# Schizosaccharomyces pombe SWR1 complex bromodomain subunit bdf1 (bdf1)

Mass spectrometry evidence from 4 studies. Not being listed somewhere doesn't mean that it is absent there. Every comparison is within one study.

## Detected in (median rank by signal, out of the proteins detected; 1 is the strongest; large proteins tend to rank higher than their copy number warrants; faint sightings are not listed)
cultured cells: rank 1000 of 2300 (3 studies, 660 to 1100)

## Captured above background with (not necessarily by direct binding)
GFP-CENP-A (Cnp1) pull-down vs untagged control — anti-GFP pull-downs of MNase-solubilized chromatin from fission yeast cells — 17x (n=4)
Ino80-3HA pull-down vs untagged control — anti-HA pull-downs from fission yeast cells — quantified only in Ino80-HA bait (n=3)